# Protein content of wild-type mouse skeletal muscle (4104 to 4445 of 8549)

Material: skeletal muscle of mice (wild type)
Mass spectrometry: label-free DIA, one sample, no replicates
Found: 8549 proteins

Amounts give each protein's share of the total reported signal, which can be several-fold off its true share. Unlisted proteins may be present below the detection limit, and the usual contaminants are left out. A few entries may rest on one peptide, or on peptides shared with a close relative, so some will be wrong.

4104. Synaptogyrin-1 (Syngr1) [13 ppm]
4105. Structural maintenance of chromosomes protein 4 (Smc4) [13 ppm]
4106. Tricarboxylate transport protein, mitochondrial (Slc25a1) [13 ppm]
4107. NAD-dependent malic enzyme, mitochondrial (Me2) [13 ppm]
4108. Alpha-taxilin (Txlna) [13 ppm]
4109. tRNA methyltransferase 10 homolog C (Trmt10c) [13 ppm]
4110. Cleavage and polyadenylation specificity factor subunit 2 (Cpsf2) [13 ppm]
4111. Mitogen-activated protein kinase kinase kinase kinase 5 (Map4k5) [13 ppm]
4112. SUN domain-containing protein 1 (Sun1) [13 ppm]
4113. Serine/threonine-protein kinase STK11 (Stk11) [13 ppm]
4114. Interferon-induced transmembrane protein 2 (Ifitm2) [13 ppm]
4115. GDP-fucose protein O-fucosyltransferase 4 (Fut11) [13 ppm]
4116. Syntaxin-17 (Stx17) [13 ppm]
4117. Synaptosomal-associated protein 47 (Snap47) [13 ppm]
4118. Acyl-protein thioesterase 2 (Lypla2) [12 ppm]
4119. Protein CEBPZOS (Cebpzos) [12 ppm]
4120. Pericentriolar material 1 protein (Pcm1) [12 ppm]
4121. 1-phosphatidylinositol 4,5-bisphosphate phosphodiesterase gamma-1 (Plcg1) [12 ppm]
4122. Fermitin family homolog 3 (Fermt3) [12 ppm]
4123. Protein timeless homolog (Timeless) [12 ppm]
4124. Thiamine pyrophosphokinase 1 (Tpk1) [12 ppm]
4125. Biorientation of chromosomes in cell division protein 1 (Bod1) [12 ppm]
4126. POZ (BTB) and AT hook-containing zinc finger 1 (Patz1) [12 ppm]
4127. Phosphatidate phosphatase LPIN1 (Lpin1) [12 ppm]
4128. E3 ubiquitin-protein ligase AMFR (Amfr) [12 ppm]
4129. Diacylglycerol lipase-beta (Daglb) [12 ppm]
4130. Potassium voltage-gated channel subfamily A member 10 (Kcna10) [12 ppm]
4131. Symplekin (Sympk) [12 ppm]
4132. 1-acyl-sn-glycerol-3-phosphate acyltransferase epsilon (Agpat5) [12 ppm]
4133. Thioredoxin reductase 3 (Txnrd3) [12 ppm]
4134. Diacylglycerol kinase zeta (Dgkz) [12 ppm]
4135. GPI-anchor transamidase component PIGU (Pigu) [12 ppm]
4136. Signal transducing adapter molecule 2 (Stam2) [12 ppm]
4137. 15-hydroxyprostaglandin dehydrogenase [NAD(+)] (Hpgd) [12 ppm]
4138. Ras-related protein Rab-31 (Rab31) [12 ppm]
4139. Biotinidase (Btd) [12 ppm]
4140. Long-chain fatty acid transport protein 4 (Slc27a4) [12 ppm]
4141. Cytochrome c oxidase assembly protein COX11, mitochondrial (Cox11) [12 ppm]
4142. Lysophospholipid acyltransferase 5 (Lpcat3) [12 ppm]
4143. 5'-nucleotidase (Nt5e) [12 ppm]
4144. Serine/threonine-protein kinase N2 (Pkn2) [12 ppm]
4145. Plasmalemma vesicle-associated protein (Plvap) [12 ppm]
4146. Ribonuclease 4 (Rnase4) [12 ppm]
4147. H/ACA ribonucleoprotein complex subunit 1 (Gar1) [12 ppm]
4148. Inosine-5'-monophosphate dehydrogenase 1 (Impdh1) [12 ppm]
4149. tRNA (guanine(10)-N(2))-methyltransferase TRMT11 (Trmt11) [12 ppm]
4150. FXYD domain-containing ion transport regulator 5 (Fxyd5) [12 ppm]
4151. Fructose-bisphosphate aldolase B (Aldob) [12 ppm]
4152. Cytosolic iron-sulfur assembly component 3 (Ciao3) [12 ppm]
4153. Protein phosphatase 1 regulatory subunit 14A (Ppp1r14a) [12 ppm]
4154. Phospholipid phosphatase 1 (Plpp1) [12 ppm]
4155. Putative ATP-dependent RNA helicase DHX57 (Dhx57) [12 ppm]
4156. Zinc finger protein DPF3 (Dpf3) [12 ppm]
4157. TRPM8 channel-associated factor 2 (Tcaf2) [12 ppm]
4158. F-box only protein 6 (Fbxo6) [12 ppm]
4159. Fibroblast growth factor 1 (Fgf1) [12 ppm]
4160. DnaJ homolog subfamily B member 2 (Dnajb2) [12 ppm]
4161. AP-3 complex subunit sigma-2 (Ap3s2) [12 ppm]
4162. Transmembrane protein 186 (Tmem186) [12 ppm]
4163. Methyl-CpG-binding domain protein 2 (Mbd2) [12 ppm]
4164. Adenylate cyclase type 4 (Adcy4) [12 ppm]
4165. Myocyte-specific enhancer factor 2A (Mef2a) [12 ppm]
4166. Histidine--tRNA ligase, mitochondrial (Hars2) [12 ppm]
4167. Carbonic anhydrase 4 (Ca4) [12 ppm]
4168. Growth arrest-specific protein 7 (Gas7) [12 ppm]
4169. Ataxin-1-like (Atxn1l) [12 ppm]
4170. Choline/ethanolamine kinase (Chkb) [12 ppm]
4171. Acylcarnitine hydrolase (Ces2c) [12 ppm]
4172. Protein-lysine N-trimethyltransferase SMYD5 (Smyd5) [12 ppm]
4173. Acyl-coenzyme A diphosphatase NUDT19 (Nudt19) [12 ppm]
4174. E3 ubiquitin-protein ligase UBR1 (Ubr1) [12 ppm]
4175. Forkhead box protein K2 (Foxk2) [12 ppm]
4176. Glutaredoxin-2, mitochondrial (Glrx2) [12 ppm]
4177. Catenin alpha-2 (Ctnna2) [12 ppm]
4178. cGMP-dependent 3',5'-cyclic phosphodiesterase (Pde2a) [12 ppm]
4179. Transcription initiation factor IIB (Gtf2b) [12 ppm]
4180. 4-hydroxyphenylpyruvate dioxygenase (Hpd) [12 ppm]
4181. Homeodomain-interacting protein kinase 2 (Hipk2) [12 ppm]
4182. F-box/WD repeat-containing protein 11 (Fbxw11) [12 ppm]
4183. Gem-associated protein 5 (Gemin5) [12 ppm]
4184. Splicing factor 3A subunit 2 (Sf3a2) [12 ppm]
4185. 2-iminobutanoate/2-iminopropanoate deaminase (Rida) [12 ppm]
4186. Trafficking protein particle complex subunit 11 (Trappc11) [12 ppm]
4187. Inositol 1,4,5-trisphosphate-gated calcium channel ITPR3 (Itpr3) [12 ppm]
4188. Casein kinase I isoform gamma-2 (Csnk1g2) [12 ppm]
4189. Nucleus accumbens-associated protein 1 (Nacc1) [12 ppm]
4190. Glutamyl-tRNA(Gln) amidotransferase subunit A, mitochondrial (Qrsl1) [12 ppm]
4191. Arylsulfatase B (Arsb) [12 ppm]
4192. Coiled-coil domain-containing protein 127 (Ccdc127) [12 ppm]
4193. Mediator of RNA polymerase II transcription subunit 20 (Med20) [12 ppm]
4194. Large ribosomal subunit protein mL44 (Mrpl44) [12 ppm]
4195. Coiled-coil domain-containing protein 126 (Ccdc126) [12 ppm]
4196. DNA (cytosine-5)-methyltransferase 3A (Dnmt3a) [12 ppm]
4197. Ubiquitin conjugation factor E4 B (Ube4b) [12 ppm]
4198. Equilibrative nucleobase transporter 1 (Slc43a3) [12 ppm]
4199. Oxysterol-binding protein-related protein 8 (Osbpl8) [12 ppm]
4200. Beta-catenin-interacting protein 1 (Ctnnbip1) [12 ppm]
4201. Transmembrane protein 120B (Tmem120b) [12 ppm]
4202. Protein odr-4 homolog (Odr4) [12 ppm]
4203. N-acetylglucosamine-6-phosphate deacetylase (Amdhd2) [12 ppm]
4204. Coiled-coil domain-containing protein 117 (Ccdc117) [12 ppm]
4205. PIH1 domain-containing protein 1 (Pih1d1) [12 ppm]
4206. Myoferlin (Myof) [12 ppm]
4207. Polypeptide N-acetylgalactosaminyltransferase 1 (Galnt1) [12 ppm]
4208. DDB1- and CUL4-associated factor 11 (Dcaf11) [12 ppm]
4209. Apolipoprotein C-II (Apoc2) [12 ppm]
4210. Neurobeachin (Nbea) [12 ppm]
4211. C-C chemokine receptor type 1 (Ccr1) [12 ppm]
4212. Protein S100-A16 (S100a16) [12 ppm]
4213. Glutaredoxin-like protein C5orf63 homolog (C5orf63) [12 ppm]
4214. Myeloid leukemia factor 1 (Mlf1) [12 ppm]
4215. Dipeptidyl peptidase 8 (Dpp8) [12 ppm]
4216. CUE domain-containing protein 2 (Cuedc2) [12 ppm]
4217. Mothers against decapentaplegic homolog 4 (Smad4) [12 ppm]
4218. Alpha-(1,6)-fucosyltransferase (Fut8) [12 ppm]
4219. Tetraspanin-14 (Tspan14) [12 ppm]
4220. Pre-mRNA-processing factor 17 (Cdc40) [12 ppm]
4221. Origin recognition complex subunit 5 (Orc5) [12 ppm]
4222. Endoplasmic reticulum protein SC65 (P3h4) [12 ppm]
4223. Probable RNA-binding protein EIF1AD (Eif1ad) [12 ppm]
4224. Diphthine methyltransferase (Dph7) [12 ppm]
4225. Protein disulfide-isomerase A5 (Pdia5) [12 ppm]
4226. FERM, ARHGEF and pleckstrin domain-containing protein 2 (Farp2) [12 ppm]
4227. Cytochrome P450 2D11 (Cyp2d11) [12 ppm]
4228. Interferon-activable protein 204 (Ifi204) [12 ppm]
4229. Importin-11 (Ipo11) [12 ppm]
4230. Engulfment and cell motility protein 1 (Elmo1) [12 ppm]
4231. Pre-mRNA-splicing factor 18 (Prpf18) [12 ppm]
4232. Uridine 5'-monophosphate synthase (Umps) [12 ppm]
4233. DnaJ homolog subfamily C member 9 (Dnajc9) [12 ppm]
4234. FSD1-like protein (Fsd1l) [12 ppm]
4235. BolA-like protein 2 (Bola2) [12 ppm]
4236. Vacuolar protein sorting-associated protein 41 homolog (Vps41) [12 ppm]
4237. Guanine nucleotide-binding protein subunit beta-4 (Gnb4) [12 ppm]
4238. Protein C-ets-1 (Ets1) [12 ppm]
4239. Lactadherin (Mfge8) [12 ppm]
4240. Protein Noxp20 (Fam114a1) [12 ppm]
4241. Cytochrome c oxidase subunit 8B, mitochondrial (Cox8b) [12 ppm]
4242. Lipoyl synthase, mitochondrial (Lias) [12 ppm]
4243. Adaptin ear-binding coat-associated protein 1 (Necap1) [12 ppm]
4244. Tryptophan--tRNA ligase, mitochondrial (Wars2) [12 ppm]
4245. Protein canopy homolog 4 (Cnpy4) [12 ppm]
4246. Cartilage-associated protein (Crtap) [12 ppm]
4247. Protein PAT1 homolog 1 (Patl1) [12 ppm]
4248. Phosphatidylinositol 4,5-bisphosphate 3-kinase catalytic subunit alpha isoform (Pik3ca) [12 ppm]
4249. DNA topoisomerase 2-alpha (Top2a) [12 ppm]
4250. E3 ubiquitin-protein ligase RNF170 (Rnf170) [12 ppm]
4251. Peroxisomal membrane protein PEX14 (Pex14) [12 ppm]
4252. Baculoviral IAP repeat-containing protein 2 (Birc2) [12 ppm]
4253. Probable arginine--tRNA ligase, mitochondrial (Rars2) [12 ppm]
4254. Ras-related protein Rab-2B (Rab2b) [12 ppm]
4255. Cytosolic Fe-S cluster assembly factor NUBP2 (Nubp2) [12 ppm]
4256. AP-4 complex subunit beta-1 (Ap4b1) [12 ppm]
4257. Dihydroxyacetone phosphate acyltransferase (Gnpat) [12 ppm]
4258. Pre-mRNA-splicing factor ISY1 homolog (Isy1) [12 ppm]
4259. Alpha-mannosidase 2 (Man2a1) [12 ppm]
4260. Rab5 GDP/GTP exchange factor (Rabgef1) [11 ppm]
4261. E3 ubiquitin-protein ligase RNF185 (Rnf185) [11 ppm]
4262. Aquaporin-7 (Aqp7) [11 ppm]
4263. PDZ domain-containing protein GIPC1 (Gipc1) [11 ppm]
4264. Cap-specific mRNA (nucleoside-2'-O-)-methyltransferase 1 (Cmtr1) [11 ppm]
4265. Secernin-1 (Scrn1) [11 ppm]
4266. ATP-binding cassette sub-family C member 4 (Abcc4) [11 ppm]
4267. Nuclear pore complex protein Nup85 (Nup85) [11 ppm]
4268. Protein adenylyltransferase SelO, mitochondrial (Selenoo) [11 ppm]
4269. Neuropilin-2 (Nrp2) [11 ppm]
4270. Protein scribble homolog (Scrib) [11 ppm]
4271. General transcription factor IIF subunit 2 (Gtf2f2) [11 ppm]
4272. Ankyrin repeat domain-containing protein 40 (Ankrd40) [11 ppm]
4273. Pre-B-cell leukemia transcription factor 1 (Pbx1) [11 ppm]
4274. Focadhesin (Focad) [11 ppm]
4275. Switch-associated protein 70 (Swap70) [11 ppm]
4276. FERM, ARHGEF and pleckstrin domain-containing protein 1 (Farp1) [11 ppm]
4277. EGF-containing fibulin-like extracellular matrix protein 2 (Efemp2) [11 ppm]
4278. Probable carboxypeptidase X1 (Cpxm1) [11 ppm]
4279. Antiviral innate immune response receptor RIG-I (Rigi) [11 ppm]
4280. SPARC-related modular calcium-binding protein 2 (Smoc2) [11 ppm]
4281. 1-acyl-sn-glycerol-3-phosphate acyltransferase delta (Agpat4) [11 ppm]
4282. Mitochondrial coenzyme A diphosphatase NUDT8 (Nudt8) [11 ppm]
4283. Nucleoporin Nup37 (Nup37) [11 ppm]
4284. Polyphosphoinositide phosphatase (Fig4) [11 ppm]
4285. Steryl-sulfatase (Sts) [11 ppm]
4286. Proteasome subunit beta type-10 (Psmb10) [11 ppm]
4287. Retinoid-inducible serine carboxypeptidase (Scpep1) [11 ppm]
4288. Uncharacterized protein C15orf61 homolog (C15orf61) [11 ppm]
4289. E3 ubiquitin-protein ligase TRIM7 (Trim7) [11 ppm]
4290. Thioredoxin-interacting protein (Txnip) [11 ppm]
4291. Integrator complex subunit 11 (Ints11) [11 ppm]
4292. Exosome complex component RRP43 (Exosc8) [11 ppm]
4293. Endothelial protein C receptor (Procr) [11 ppm]
4294. Ubiquitin carboxyl-terminal hydrolase 19 (Usp19) [11 ppm]
4295. Dimethyladenosine transferase (Dimt1) [11 ppm]
4296. Ankyrin repeat domain-containing protein 17 (Ankrd17) [11 ppm]
4297. Cyclin-dependent kinase inhibitor 1C (Cdkn1c) [11 ppm]
4298. Splicing factor 45 (Rbm17) [11 ppm]
4299. Glia maturation factor gamma (Gmfg) [11 ppm]
4300. Serine/threonine-protein kinase 25 (Stk25) [11 ppm]
4301. Ubiquitin-like protein ISG15 (Isg15) [11 ppm]
4302. Mediator of RNA polymerase II transcription subunit 18 (Med18) [11 ppm]
4303. Inositol-3-phosphate synthase 1 (Isyna1) [11 ppm]
4304. Autophagy-related protein 9A (Atg9a) [11 ppm]
4305. Ubiquitin carboxyl-terminal hydrolase 8 (Usp8) [11 ppm]
4306. Lysosomal Pro-X carboxypeptidase (Prcp) [11 ppm]
4307. Glucosamine-6-phosphate deaminase 2 (Gnpda2) [11 ppm]
4308. E3 ubiquitin-protein ligase NEURL1 (Neurl1) [11 ppm]
4309. 5'-3' exoribonuclease 1 (Xrn1) [11 ppm]
4310. Zinc finger protein 330 (Znf330) [11 ppm]
4311. Small ribosomal subunit protein uS11m (Mrps11) [11 ppm]
4312. Bifunctional heparan sulfate N-deacetylase/N-sulfotransferase 1 (Ndst1) [11 ppm]
4313. Calcium-independent phospholipase A2-gamma (Pnpla8) [11 ppm]
4314. COP9 signalosome complex subunit 7b (Cops7b) [11 ppm]
4315. Nuclear respiratory factor 1 (Nrf1) [11 ppm]
4316. Adipocyte-related X-chromosome expressed sequence 1 (Arxes1/Arxes2) [11 ppm]
4317. Up-regulator of cell proliferation (Urgcp) [11 ppm]
4318. SWI/SNF-related matrix-associated actin-dependent regulator of chromatin subfamily D member 2 (Smarcd2) [11 ppm]
4319. Zinc-alpha-2-glycoprotein (Azgp1) [11 ppm]
4320. Nuclear pore complex protein Nup160 (Nup160) [11 ppm]
4321. THO complex subunit 5 homolog (Thoc5) [11 ppm]
4322. RNA-binding protein 26 (Rbm26) [11 ppm]
4323. N-acylneuraminate cytidylyltransferase (Cmas) [11 ppm]
4324. NADH dehydrogenase [ubiquinone] 1 alpha subcomplex subunit 4-like 2 (Ndufa4l2) [11 ppm]
4325. Galactose mutarotase (Galm) [11 ppm]
4326. Calmodulin-like protein 4 (Calml4) [11 ppm]
4327. STE20-related kinase adapter protein beta (Stradb) [11 ppm]
4328. Large ribosomal subunit protein mL40 (Mrpl40) [11 ppm]
4329. Trafficking kinesin-binding protein 1 (Trak1) [11 ppm]
4330. Serum amyloid A-4 protein (Saa4) [11 ppm]
4331. Ribosome biogenesis protein BRX1 homolog (Brix1) [11 ppm]
4332. 45 kDa calcium-binding protein (Sdf4) [11 ppm]
4333. Proline/serine-rich coiled-coil protein 1 (Psrc1) [11 ppm]
4334. Kyphoscoliosis peptidase (Ky) [11 ppm]
4335. Serine protease HTRA2, mitochondrial (Htra2) [11 ppm]
4336. Beta-mannosidase (Manba) [11 ppm]
4337. A-kinase anchor protein 13 (Akap13) [11 ppm]
4338. DENN domain-containing protein 4B (Dennd4b) [11 ppm]
4339. Protein archease (Zbtb8os) [11 ppm]
4340. Tubulin alpha-1C chain (Tuba1c) [11 ppm]
4341. Chitinase domain-containing protein 1 (Chid1) [11 ppm]
4342. Erlin-1 (Erlin1) [11 ppm]
4343. RNA-binding protein 10 (Rbm10) [11 ppm]
4344. Distal membrane-arm assembly complex protein 2 (Dmac2) [11 ppm]
4345. Galactose-1-phosphate uridylyltransferase (Galt) [11 ppm]
4346. Inter-alpha-trypsin inhibitor heavy chain H5 (Itih5) [11 ppm]
4347. Sacsin (Sacs) [11 ppm]
4348. Trophoblast glycoprotein-like (Tpbgl) [11 ppm]
4349. Synaptosomal-associated protein 29 (Snap29) [11 ppm]
4350. Pre-mRNA 3'-end-processing factor FIP1 (Fip1l1) [11 ppm]
4351. ADP-ribosylation factor-binding protein GGA2 (Gga2) [11 ppm]
4352. GMP reductase 2 (Gmpr2) [11 ppm]
4353. Protein argonaute-1 (Ago1) [11 ppm]
4354. Spermatogenesis-associated protein 13 (Spata13) [11 ppm]
4355. Non-homologous end-joining factor 1 (Nhej1) [11 ppm]
4356. DEP domain-containing mTOR-interacting protein (Deptor) [11 ppm]
4357. Inositol 1,4,5-triphosphate receptor associated 2 (Irag2) [11 ppm]
4358. CGG triplet repeat-binding protein 1 (Cggbp1) [11 ppm]
4359. F-box-like/WD repeat-containing protein TBL1XR1 (Tbl1xr1) [11 ppm]
4360. Complexin-2 (Cplx2) [11 ppm]
4361. Myomesin-3 (Myom3) [11 ppm]
4362. Transcription initiation factor TFIID subunit 7 (Taf7) [11 ppm]
4363. Transmembrane protein 41B (Tmem41b) [11 ppm]
4364. Acireductone dioxygenase (Adi1) [11 ppm]
4365. Mitochondrial disaggregase (Clpb) [11 ppm]
4366. Glucocorticoid receptor (Nr3c1) [11 ppm]
4367. Transmembrane protein 128 (Tmem128) [11 ppm]
4368. Liprin-beta-1 (Ppfibp1) [11 ppm]
4369. Porphobilinogen deaminase (Hmbs) [11 ppm]
4370. Glutathione S-transferase A3 (Gsta3) [11 ppm]
4371. Myotonin-protein kinase (Dmpk) [11 ppm]
4372. Armadillo repeat-containing protein 6 (Armc6) [11 ppm]
4373. Paxillin (Pxn) [11 ppm]
4374. Activity-dependent neuroprotector homeobox protein (Adnp) [11 ppm]
4375. Nicotinate phosphoribosyltransferase (Naprt) [11 ppm]
4376. Rho guanine nucleotide exchange factor 17 (Arhgef17) [11 ppm]
4377. DnaJ homolog subfamily C member 2 (Dnajc2) [11 ppm]
4378. CCAAT/enhancer-binding protein beta (Cebpb) [11 ppm]
4379. Mucolipin-3 (Mcoln3) [11 ppm]
4380. Queuine tRNA-ribosyltransferase accessory subunit 2 (Qtrt2) [11 ppm]
4381. N-myc-interactor (Nmi) [11 ppm]
4382. Acyl-CoA-binding domain-containing protein 5 (Acbd5) [11 ppm]
4383. Phosphatidylglycerophosphatase and protein-tyrosine phosphatase 1 (Ptpmt1) [11 ppm]
4384. AP-1 complex subunit sigma-1A (Ap1s1) [11 ppm]
4385. Syntaxin-6 (Stx6) [11 ppm]
4386. Serine/threonine-protein phosphatase 4 regulatory subunit 3A (Ppp4r3a) [11 ppm]
4387. Pirin (Pir) [11 ppm]
4388. Protein N-terminal asparagine amidohydrolase (Ntan1) [11 ppm]
4389. Dynein axonemal assembly factor 5 (Dnaaf5) [11 ppm]
4390. D-2-hydroxyglutarate dehydrogenase, mitochondrial (D2hgdh) [11 ppm]
4391. Embigin (Emb) [11 ppm]
4392. Pro-interleukin-16 (Il16) [11 ppm]
4393. Hereditary hemochromatosis protein homolog (Hfe) [11 ppm]
4394. Tyrosine-protein kinase BAZ1B (Baz1b) [11 ppm]
4395. Myosin-binding protein C, cardiac-type (Mybpc3) [11 ppm]
4396. Alpha/beta-tubulin-N-acetyltransferase 9 (Nat9) [11 ppm]
4397. ER lumen protein-retaining receptor 2 (Kdelr2) [11 ppm]
4398. Cyclin-dependent kinase 17 (Cdk17) [11 ppm]
4399. Nuclear envelope pore membrane protein POM 121 (Pom121) [11 ppm]
4400. Nucleoporin Nup43 (Nup43) [11 ppm]
4401. Prolyl 3-hydroxylase 3 (P3h3) [11 ppm]
4402. Glycogen synthase kinase-3 alpha (Gsk3a) [11 ppm]
4403. RNA-binding motif, single-stranded-interacting protein 1 (Rbms1) [11 ppm]
4404. 11-beta-hydroxysteroid dehydrogenase 1 (Hsd11b1) [11 ppm]
4405. E3 ubiquitin-protein transferase MAEA (Maea) [11 ppm]
4406. Phosphatidylinositol-glycan-specific phospholipase D (Gpld1) [11 ppm]
4407. Polyribonucleotide 5'-hydroxyl-kinase Clp1 (Clp1) [11 ppm]
4408. Suppressor of IKBKE 1 (Sike1) [11 ppm]
4409. Lysophospholipase D GDPD1 (Gdpd1) [11 ppm]
4410. 72 kDa type IV collagenase (Mmp2) [11 ppm]
4411. LIM domain and actin-binding protein 1 (Lima1) [11 ppm]
4412. Phosphatidylinositol 5-phosphate 4-kinase type-2 alpha (Pip4k2a) [11 ppm]
4413. SH2 domain-containing adapter protein E (She) [11 ppm]
4414. N-alpha-acetyltransferase 30 (Naa30) [11 ppm]
4415. Lysine-specific histone demethylase 1A (Kdm1a) [11 ppm]
4416. Cytochrome c oxidase assembly protein COX16 homolog, mitochondrial (Cox16) [11 ppm]
4417. C-C motif chemokine 8 (Ccl8) [11 ppm]
4418. Ganglioside GM2 activator (Gm2a) [11 ppm]
4419. Xyloside xylosyltransferase 1 (Xxylt1) [11 ppm]
4420. Tetraspanin-6 (Tspan6) [11 ppm]
4421. Histone H3.1 (H3c1) [11 ppm]
4422. Zinc finger CCCH-type antiviral protein 1 (Zc3hav1) [11 ppm]
4423. Nucleolar protein 16 (Nop16) [11 ppm]
4424. Low affinity immunoglobulin gamma Fc region receptor II (Fcgr2) [11 ppm]
4425. Ribose-5-phosphate isomerase (Rpia) [11 ppm]
4426. E3 ubiquitin-protein ligase TRIM63 (Trim63) [11 ppm]
4427. Pyrin and HIN domain-containing protein 1 (Pyhin1) [11 ppm]
4428. StAR-related lipid transfer protein 7, mitochondrial (Stard7) [11 ppm]
4429. Ribosome biogenesis protein WDR12 (Wdr12) [11 ppm]
4430. Intercellular adhesion molecule 1 (Icam1) [11 ppm]
4431. Complement C1s-1 subcomponent (C1s1) [11 ppm]
4432. Negative elongation factor B (Nelfb) [11 ppm]
4433. BH3-interacting domain death agonist (Bid) [11 ppm]
4434. Protein XRP2 (Rp2) [11 ppm]
4435. Dedicator of cytokinesis protein 11 (Dock11) [10 ppm]
4436. Ankyrin repeat and SOCS box protein 4 (Asb4) [10 ppm]
4437. Lymphocyte antigen 6D (Ly6d) [10 ppm]
4438. Calcium-responsive transactivator (Ss18l1) [10 ppm]
4439. Spliceosome-associated protein CWC27 homolog (Cwc27) [10 ppm]
4440. Activating signal cointegrator 1 complex subunit 2 (Ascc2) [10 ppm]
4441. Neuropilin-1 (Nrp1) [10 ppm]
4442. 1-phosphatidylinositol 4,5-bisphosphate phosphodiesterase beta-3 (Plcb3) [10 ppm]
4443. Ectopic P granules protein 5 homolog (Epg5) [10 ppm]
4444. ATP-binding cassette sub-family C member 5 (Abcc5) [10 ppm]
4445. Zinc finger and BTB domain-containing protein 20 (Zbtb20) [10 ppm]